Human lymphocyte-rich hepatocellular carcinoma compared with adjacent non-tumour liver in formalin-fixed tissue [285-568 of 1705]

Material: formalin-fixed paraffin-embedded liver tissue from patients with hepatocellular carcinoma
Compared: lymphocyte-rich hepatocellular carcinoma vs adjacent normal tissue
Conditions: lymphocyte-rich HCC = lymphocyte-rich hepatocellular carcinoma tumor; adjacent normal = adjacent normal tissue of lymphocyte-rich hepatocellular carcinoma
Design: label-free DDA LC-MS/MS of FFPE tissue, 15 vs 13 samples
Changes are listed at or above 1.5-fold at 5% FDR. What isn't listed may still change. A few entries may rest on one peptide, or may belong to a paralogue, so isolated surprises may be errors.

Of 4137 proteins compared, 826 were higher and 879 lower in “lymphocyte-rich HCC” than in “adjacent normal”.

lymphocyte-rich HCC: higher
symbol	accession	fold	same_direction_in
STING1	Q86WV6	3.2×	15/15
MRTO4	Q9UKD2	3.1×	15/15
ATP6V1C1	P21283	3.1×	15/15
NMI	Q13287	3.1×	15/15
TP53I3	Q53FA7	3.1×	15/15
SH3BGRL	O75368	3.1×	15/15
TPD52	P55327	3.1×	13/15
BRD10	Q5HYC2	3.1×	12/13
UBLCP1	Q8WVY7	3×	15/15
GZMK	P49863	3×	15/15
CSRP2	Q16527	3×	13/15
RFC5	P40937	3×	15/15
COTL1	Q14019	3×	15/15
EXOSC2	Q13868	3×	14/15
EIF1	P41567	3×	15/15
CKAP5	Q14008	3×	14/15
MRC2	Q9UBG0	3×	15/15
PELP1	Q8IZL8	2.9×	15/15
KCNAB2	Q13303	2.9×	14/15
RANGAP1	P46060	2.9×	15/15
ARHGAP18	Q8N392	2.9×	13/13
ITGB2	P05107	2.9×	15/15
SH3BP1	Q9Y3L3	2.9×	15/15
NRDC	O43847	2.9×	15/15
SNW1	Q13573	2.9×	15/15
GABARAPL2	P60520	2.9×	14/14
TPD52L2	O43399	2.9×	15/15
ADAR	P55265	2.9×	15/15
IGFBP7	Q16270	2.9×	15/15
SLC7A6	Q92536	2.9×	14/15
SFXN3	Q9BWM7	2.9×	15/15
ACTL6A	O96019	2.9×	15/15
WARS1	P23381	2.8×	15/15
HLA-B	P01889	2.8×	15/15
PLEK	P08567	2.8×	13/15
AMPD3	Q01432	2.8×	15/15
SAFB	Q15424	2.8×	14/15
CYRIB	Q9NUQ9	2.8×	15/15
TSNAX	Q99598	2.8×	15/15
MYEF2	Q9P2K5	2.8×	6/6
RBBP7	Q16576	2.8×	14/15
COG6	Q9Y2V7	2.8×	14/14
GIMAP1	Q8WWP7	2.8×	15/15
DDX47	Q9H0S4	2.8×	15/15
SF1	Q15637	2.8×	15/15
FIP1L1	Q6UN15	2.8×	14/14
LGALS9	O00182	2.8×	15/15
SQSTM1	Q13501	2.7×	12/15
HNRNPH2	P55795	2.7×	15/15
DHX16	O60231	2.7×	14/15
F13A1	P00488	2.7×	15/15
DR1	Q01658	2.7×	15/15
PTPN23	Q9H3S7	2.7×	15/15
GTF2A1	P52655	2.7×	15/15
PDLIM3	Q53GG5	2.7×	14/15
MRPL4	Q9BYD3	2.7×	13/15
STRBP	Q96SI9	2.7×	14/14
LTBP1	Q14766	2.7×	14/15
HNRNPA1	P09651	2.7×	15/15
ALOX5	P09917	2.7×	14/15
DOK2	O60496	2.7×	15/15
PRKCD	Q05655	2.6×	15/15
APOBEC3G	Q9HC16	2.6×	14/15
FUBP1	Q96AE4	2.6×	15/15
PACS1	Q6VY07	2.6×	15/15
HLA-DPA1	P20036	2.6×	15/15
DDX42	Q86XP3	2.6×	15/15
MTA2	O94776	2.6×	14/15
FEN1	P39748	2.6×	15/15
CD2AP	Q9Y5K6	2.6×	15/15
TRMT6	Q9UJA5	2.6×	15/15
S100A4	P26447	2.6×	15/15
SUPT6H	Q7KZ85	2.6×	10/12
NAA10	P41227	2.6×	15/15
EMC3	Q9P0I2	2.6×	15/15
ARHGAP30	Q7Z6I6	2.6×	15/15
MAGED2	Q9UNF1	2.6×	15/15
HSPA13	P48723	2.6×	14/15
TRIM28	Q13263	2.6×	15/15
THRAP3	Q9Y2W1	2.6×	14/15
LEMD2	Q8NC56	2.5×	15/15
NCF1B	A6NI72	2.5×	15/15
TNS3	Q68CZ2	2.5×	15/15
MLKL	Q8NB16	2.5×	8/9
GPC6	Q9Y625	2.5×	14/15
EIF3I	Q13347	2.5×	15/15
ADA	P00813	2.5×	15/15
TUBA3E	Q6PEY2	2.5×	15/15
RCSD1	Q6JBY9	2.5×	15/15
KCTD12	Q96CX2	2.5×	15/15
NAA16	Q6N069	2.5×	15/15
ARHGAP45	Q92619	2.5×	15/15
NUP205	Q92621	2.5×	15/15
CD38	P28907	2.5×	15/15
DBR1	Q9UK59	2.5×	15/15
BLVRA	P53004	2.5×	15/15
TCERG1	O14776	2.5×	15/15
BAK1	Q16611	2.5×	14/15
MCAM	P43121	2.5×	14/15
PAK1	Q13153	2.5×	15/15
CNOT3	O75175	2.5×	14/15
HLA-A	P04439	2.5×	15/15
HCLS1	P14317	2.5×	15/15
MAP4	P27816	2.5×	15/15
TBCD	Q9BTW9	2.5×	14/15
LSM3	P62310	2.5×	15/15
RAVER1	Q8IY67	2.4×	14/14
GTF2B	Q00403	2.4×	14/15
DYNC1LI1	Q9Y6G9	2.4×	14/15
SH3BGRL3	Q9H299	2.4×	15/15
GORASP2	Q9H8Y8	2.4×	15/15
FLII	Q13045	2.4×	13/15
RPP30	P78346	2.4×	12/12
EVL	Q9UI08	2.4×	15/15
NPM1	P06748	2.4×	15/15
VIM	P08670	2.4×	15/15
LCP1	P13796	2.4×	15/15
SERPINB9	P50453	2.4×	15/15
XPO5	Q9HAV4	2.4×	12/15
SRM	P19623	2.4×	15/15
KDM1A	O60341	2.4×	13/13
THY1	P04216	2.4×	15/15
IGHG3	P01860	2.4×	14/15
SAE1	Q9UBE0	2.4×	15/15
RAB10	P61026	2.4×	15/15
NUDCD1	Q96RS6	2.4×	15/15
GRAP2	O75791	2.4×	15/15
YBX3	P16989	2.4×	13/15
NCKAP1	Q9Y2A7	2.4×	15/15
AP1G2	O75843	2.4×	11/11
PEA15	Q15121	2.4×	15/15
CSTF1	Q05048	2.4×	14/15
FKBP9	O95302	2.4×	14/14
SYK	P43405	2.4×	15/15
MAPK1	P28482	2.4×	15/15
MPG	P29372	2.3×	15/15
LTBP4	Q8N2S1	2.3×	13/15
SELENOH	Q8IZQ5	2.3×	13/15
CCDC6	Q16204	2.3×	13/14
PYCARD	Q9ULZ3	2.3×	15/15
UBA2	Q9UBT2	2.3×	15/15
LARP7	Q4G0J3	2.3×	14/15

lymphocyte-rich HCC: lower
gene_name	accession	fold	same_direction_in
FAH	P16930	2.8×	15/15
DAO	P14920	2.8×	15/15
HSD17B14	Q9BPX1	2.8×	13/14
CYP2A6	P11509	2.8×	12/15
HOGA1	Q86XE5	2.8×	14/14
ECHS1	P30084	2.8×	15/15
ALDH1B1	P30837	2.8×	14/15
GPT	P24298	2.8×	15/15
L1RE1	Q9UN81	2.8×	9/10
ACSL1	P33121	2.8×	15/15
GSTA1	P08263	2.8×	15/15
CMBL	Q96DG6	2.8×	15/15
SULT1A2	P50226	2.8×	14/14
SLC2A2	P11168	2.8×	15/15
AMDHD1	Q96NU7	2.8×	15/15
TFR2	Q9UP52	2.8×	15/15
PMVK	Q15126	2.7×	15/15
RMDN2	Q96LZ7	2.7×	15/15
PGM1	P36871	2.7×	15/15
ACACB	O00763	2.7×	15/15
ACSF2	Q96CM8	2.7×	15/15
RGN	Q15493	2.7×	15/15
FABP1	P07148	2.7×	15/15
TMEM230	Q96A57	2.7×	11/11
DHRS4	Q9BTZ2	2.7×	15/15
GPAM	Q9HCL2	2.7×	15/15
SLC39A11	Q8N1S5	2.7×	13/13
ACY3	Q96HD9	2.7×	11/11
LIMA1	Q9UHB6	2.7×	15/15
PTGR1	Q14914	2.7×	13/15
FBP2	O00757	2.7×	9/12
PCBD1	P61457	2.7×	15/15
ESRRB	O95718	2.7×	14/15
GCKR	Q14397	2.7×	11/12
PCK2	Q16822	2.7×	15/15
CLYBL	Q8N0X4	2.7×	15/15
MBL2	P11226	2.7×	12/13
CBS	P35520	2.7×	15/15
CYP2E1	P05181	2.7×	15/15
ADH1B	P00325	2.7×	15/15
PEMT	Q9UBM1	2.7×	13/13
SUOX	P51687	2.7×	15/15
PRODH2	Q9UF12	2.7×	14/15
COQ9	O75208	2.7×	15/15
CPS1	P31327	2.7×	15/15
YME1L1	Q96TA2	2.7×	13/14
RBKS	Q9H477	2.7×	15/15
BCO2	Q9BYV7	2.7×	14/15
HPN	P05981	2.7×	9/9
DHTKD1	Q96HY7	2.6×	15/15
PBLD	P30039	2.6×	15/15
HPGD	P15428	2.6×	14/15
MVK	Q03426	2.6×	14/14
AKR7A3	O95154	2.6×	15/15
UGT2B4	P06133	2.6×	14/15
BDH2	Q9BUT1	2.6×	15/15
OXNAD1	Q96HP4	2.6×	3/3
RDH16	O75452	2.6×	15/15
GCAT	O75600	2.6×	14/15
CHN2	P52757	2.6×	14/14
VPS33B	Q9H267	2.6×	15/15
SPATA20	Q8TB22	2.6×	15/15
ACADL	P28330	2.6×	14/14
KYAT1	Q16773	2.6×	4/4
PNPO	Q9NVS9	2.6×	15/15
ASB9	Q96DX5	2.6×	10/10
OAT	P04181	2.6×	15/15
SORD	Q00796	2.6×	15/15
PHYH	O14832	2.6×	15/15
HAAO	P46952	2.6×	15/15
UPF2	Q9HAU5	2.6×	2/2
CYP4F3	Q08477	2.6×	15/15
TRPT1	Q86TN4	2.6×	14/14
SERPINA6	P08185	2.6×	13/15
EHHADH	Q08426	2.6×	15/15
NFKB1	P19838	2.6×	14/15
MOB2	Q70IA6	2.6×	6/7
ETFDH	Q16134	2.6×	15/15
ACADS	P16219	2.6×	15/15
NNMT	P40261	2.5×	15/15
NAXD	Q8IW45	2.5×	15/15
SLC25A15	Q9Y619	2.5×	15/15
CYP2C8	P10632	2.5×	15/15
MTHFS	P49914	2.5×	15/15
STAB2	Q8WWQ8	2.5×	14/14
PHGDH	O43175	2.5×	15/15
COBL	O75128	2.5×	12/12
TMEM205	Q6UW68	2.5×	15/15
UGT2B15	P54855	2.5×	15/15
ABCB10	Q9NRK6	2.5×	13/13
NDUFA11	Q86Y39	2.5×	15/15
TTC38	Q5R3I4	2.5×	15/15
DIAPH2	O60879	2.5×	14/14
ITCH	Q96J02	2.5×	13/15
ASGR2	P07307	2.5×	14/14
PCK1	P35558	2.5×	12/15
NOB1	Q9ULX3	2.5×	13/14
ACSS2	Q9NR19	2.5×	15/15
CES1	P23141	2.5×	15/15
ACAA2	P42765	2.5×	15/15
FBP1	P09467	2.5×	15/15
ABCA6	Q8N139	2.5×	12/12
ALAD	P13716	2.5×	15/15
MRPL33	O75394	2.5×	3/3
AKAP1	Q92667	2.5×	9/9
HAGH	Q16775	2.5×	15/15
PSMB11	A5LHX3	2.5×	10/10
ASL	P04424	2.5×	15/15
HAO1	Q9UJM8	2.5×	15/15
COMT	P21964	2.5×	13/15
PON1	P27169	2.5×	14/15
NOC4L	Q9BVI4	2.5×	14/14
ACSM1	Q08AH1	2.4×	13/15
GNMT	Q14749	2.4×	14/15
PPP6R2	O75170	2.4×	15/15
ACOX1	Q15067	2.4×	15/15
GLYATL1	Q969I3	2.4×	15/15
COQ3	Q9NZJ6	2.4×	15/15
ACSM2B	Q68CK6	2.4×	15/15
ASGR1	P07306	2.4×	15/15
GATD3B	A0A0B4J2D5	2.4×	15/15
DDAH1	O94760	2.4×	15/15
PAPSS2	O95340	2.4×	15/15
PRKAA1	Q13131	2.4×	15/15
SPCS2	Q15005	2.4×	15/15
GLYCTK	Q8IVS8	2.4×	15/15
FUOM	A2VDF0	2.4×	15/15
RPL39	P62891	2.4×	13/15
NDUFS8	O00217	2.4×	15/15
ADH7	P40394	2.4×	15/15
RIDA	P52758	2.4×	14/15
HIGD1A	Q9Y241	2.4×	14/15
AOX1	Q06278	2.4×	15/15
QPRT	Q15274	2.4×	15/15
DDO	Q99489	2.4×	12/13
SHPK	Q9UHJ6	2.4×	15/15
SDHC	Q99643	2.4×	15/15
DDT	P30046	2.4×	14/15
BAAT	Q14032	2.4×	14/15
ASPDH	A6ND91	2.4×	15/15
POLR1C	O15160	2.4×	11/11
NHLRC2	Q8NBF2	2.4×	15/15